## Liver carboxylesterase 1 (Ces1) in Mus musculus

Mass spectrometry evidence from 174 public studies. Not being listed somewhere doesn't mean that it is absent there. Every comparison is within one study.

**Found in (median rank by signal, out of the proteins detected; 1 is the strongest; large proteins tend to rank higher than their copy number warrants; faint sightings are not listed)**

cecum  rank 190 of 4200 (1 study)
hepatocytes  rank 210 of 4900 (4 studies, 110 to 260)
ascites  rank 140 of 1500 (2 studies, 81 to 190)
gonadal adipose tissue  rank 380 of 6400 (1 study)
liver  rank 330 of 4300 (92 studies, middle half 250 to 500)
blood plasma  rank 140 of 630 (6 studies, 35 to 160)
reprogrammed hepatocytes  rank 380 of 3800 (1 study)
colon absorptive progenitor cells  rank 250 of 1600 (1 study)
blood serum  rank 160 of 430 (4 studies, 86 to 210)
colon crypt stem cells  rank 320 of 1600 (1 study)
proximal colon  rank 630 of 5900 (1 study)
colon  rank 900 of 7500 (5 studies, 260 to 5600)
intestinal epithelial cells  rank 950 of 7300 (1 study)
large intestine  rank 1200 of 7300 (1 study)
colon enterocytes  rank 580 of 1500 (1 study)
feces (microbial community with Mus musculus)  rank 430 of 750 (1 study)
colon epithelial cells  rank 1200 of 5800 (4 studies, 290 to 4400)
subcutaneous white adipose tissue  rank 1200 of 5900 (2 studies, 470 to 2000)
type II pneumocytes  rank 660 of 1600 (1 study)
colon secretory progenitor cells  rank 570 of 1100 (1 study)
urine  rank 650 of 1300 (2 studies, 360 to 940)
kidney tubules  rank 1600 of 6100 (2 studies, 180 to 2900)
intestinal crypts  rank 1400 of 4100 (1 study)
mammary xenograft tumor (Homo sapiens with Mus musculus)  rank 2100 of 8100 (1 study)
cecal contents (microbial community with Mus musculus)  rank 1000 of 1800 (1 study)
lung  rank 2200 of 7000 (9 studies, middle half 2000 to 2900)
kidney  rank 2300 of 5900 (8 studies, middle half 1800 to 3400)
TtT/GF cells  rank 1300 of 2000 (1 study)
testis  rank 2700 of 7900 (2 studies, 1200 to 4300)
intestine  rank 2100 of 4500 (3 studies, 800 to 2900)
small intestine  rank 2300 of 5200 (3 studies, 300 to 4600)
visceral adipose tissue  rank 2600 of 6300 (2 studies, 140 to 5100)
liver sinusoidal endothelial cells  rank 3200 of 6500 (1 study)
subcutaneous adipose tissue  rank 3200 of 6200 (2 studies, 1300 to 5000)
soleus muscle  rank 3200 of 4800 (1 study)
colon epithelium (Mus musculus with Citrobacter rodentium)  rank 3700 of 6300 (1 study)
stomach  rank 4200 of 7100 (1 study)
fibroblasts  rank 5200 of 7900 (1 study)
glomeruli  rank 6300 of 9700 (1 study)

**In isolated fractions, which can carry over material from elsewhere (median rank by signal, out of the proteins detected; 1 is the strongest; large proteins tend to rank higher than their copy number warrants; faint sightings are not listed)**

liver, cytoplasm  rank 120 of 6600 (1 study)
primary hepatocytes, culture medium  rank 87 of 2900 (1 study)
primary hepatocytes, insoluble fraction  rank 83 of 2200 (1 study)
blood serum, glycoprotein enrichment  rank 120 of 600 (1 study)
liver, mitochondria  rank 290 of 2000 (7 studies, 94 to 390)
liver, membranes  rank 400 of 3500 (1 study)
liver, post-nuclear supernatant  rank 490 of 3800 (1 study)
lung, extracellular vesicles  rank 410 of 2600 (1 study)
reprogrammed hepatocytes, culture medium  rank 340 of 1700 (1 study)
liver, nucleus  rank 500 of 2800 (1 study)
liver, nuclear extract  rank 1100 of 6500 (1 study)
mesothelial cells, membranes  rank 1100 of 6000 (1 study)

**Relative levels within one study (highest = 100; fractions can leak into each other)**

liver 100, kidney 28, brain 18
gonadal adipose tissue 100, subcutaneous white adipose tissue 76, liver 33, large intestine 21, down to stomach 4
septum 100, tectum 58, striatum 57, hippocampus 56, down to cerebellum 29

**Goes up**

c-Rel knockout vs wild type, untreated [conditioned medium (secretome) of cultured c-Rel knockout mouse hepatocytes vs conditioned medium (secretome) of cultured wild-type mouse hepatocytes]: 2× (n=4)
hymeglusin vs untreated control [mouse small intestinal organoids grown in culture]: 1.8× (n=3)
methionine-deprived diet vs control diet, both after ischemia-reperfusion injury [kidney of male mice]: 1.6× (n=3)
liver-specific Uox knockout vs control [kidney of mice with hepatocyte-specific Uox deletion and control mice]: 3.9× (n=6)
hepatocyte-specific HyD-LIR-Venus expression (Alb-Cre) vs HyD-LIR flox/flox control without Cre [livers of 5-week-old HyD-LIR flox/flox mice]: 4.7×
4 weeks vs 1 week of age [liver of C57BL/6J mice]: 8.1× (n=10)
hepatocyte-specific Atg7 knockout vs control [cytoplasmic fraction of livers from 3-month-old C57BL/6 mice]: 3.9×
hepatocyte Atg7 knockout with p62 S351A vs control [cytoplasmic fraction of livers from 3-month-old C57BL/6 mice]: 2.6×
high-fat diet vs low-fat diet [liver of mice]: 1.5× (n=5)
dietary restriction vs ad libitum feeding [small intestinal crypts of young mice]: 1.8× (n=4)

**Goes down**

LPS (48 h) vs unchallenged, wild type mice [bronchoalveolar lavage fluid of mice]: 2.6×
LPS (48 h) vs unchallenged, mannose receptor knockout mice [bronchoalveolar lavage fluid of mice]: 2.3×
epithelial Dhps deletion vs floxed control, both infected with Citrobacter rodentium [isolated colonic epithelial cells of mice]: 8.5× (n=3)
DEN-induced tumor vs saline-treated liver [mitochondria isolated from liver of adult C3H/HeJ mice]: 2.5× (n=8)
DEN-induced tumor vs nontumor tissue of DEN-treated mice [mitochondria isolated from liver of adult C3H/HeJ mice]: 1.8× (n=9)
Apc/Smad4 intestinal cancer cachexia vs wild-type littermates, females [liver of C57BL/6N-background mice]: 1.5× (n=2)
NRF1 knockout vs control [liver of adult C57BL/6 mice]: 2.4× (n=12)
NRF2 knockout vs control [liver of adult C57BL/6 mice]: 20× (n=9)
HPRT1 DsiRNA lipid nanoparticles vs no lipid nanoparticles, wild type [liver of mice]: 1.9× (n=3)
HPRT1 DsiRNA lipid nanoparticles vs no lipid nanoparticles, LDLR knockout [liver of mice]: 1.7× (n=3)
liver-specific Lonp1 knockout vs wild type [liver of mice]: 1.6× (n=3)
p62 T352A knock-in vs p62 wild type, both with hepatocyte Atg7 knockout [cytoplasmic fraction of livers from 3-month-old C57BL/6 mice]: 3.3×
C26 tumour-bearing cachexia vs PBS control, both vehicle-treated [liver of adult male CD2F1 mice]: 1.6× (n=4)
long-acting glucagon analogue vs vehicle, chow diet [liver of mice]: 7.2× (n=4)
long-acting glucagon analogue vs vehicle, wild type on high-fat diet [liver of mice]: 5.3× (n=4)
Adh5 knockout vs wild type, both bleomycin-treated [lung of adult C57BL/6J mice]: 1.3× (n=3)
treated vs untreated [proximal colon of mice]: 3.4× (n=8)

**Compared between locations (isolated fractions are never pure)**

cerebellum vs frontal cortex [Mus musculus]: 1.9× lower (n=8)
secretory progenitors and deep crypt secretory cells vs stem cells [Mus musculus]: 2.6× lower (n=3)
cTECs vs mTECs [Mus musculus]: 1.5× lower (n=3)
distal vs proximal colon epithelium [Mus musculus]: 59× lower (n=4)
kidney vs brain [Mus musculus]: 1.5× higher (n=2)
kidney vs liver, ZT4 [Mus musculus nuclear extract]: 20× lower (n=3)
kidney vs liver, ZT7 [Mus musculus nuclear extract]: 4.4× lower (n=3)
kidney vs liver, ZT10 [Mus musculus nuclear extract]: 53× lower (n=3)
lobule layer 8 vs lobule layer 1 [hepatocytes sorted by CD73 and E-cadherin from mouse liver]: 1.8× lower (n=5)
pericentric heterochromatin vs whole nuclei, liver [Mus musculus liver]: quantified only in liver nuclei (n=3)
liver vs brain [Mus musculus]: 5.4× higher (n=2)
lung vs liver [Mus musculus membranes]: quantified only in Liver untreated (n=3)
lung vs liver, ZT7 [Mus musculus nuclear extract]: 1.7× lower (n=3)
lung vs liver, ZT10 [Mus musculus nuclear extract]: 20× lower (n=3)